# Cricetulus griseus PROSC, Pyridoxal phosphate homeostasis protein

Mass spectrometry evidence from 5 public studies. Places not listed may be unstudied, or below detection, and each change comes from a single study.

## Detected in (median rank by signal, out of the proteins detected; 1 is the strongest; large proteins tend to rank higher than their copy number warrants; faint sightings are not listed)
• CHO cells: #610 of 1100 (1 study)
• CHO-K1 cells: #1200 of 3700 (4 studies, 460 to 1900)
• CHO-K1GS cells: #1700 of 4700 (1 study)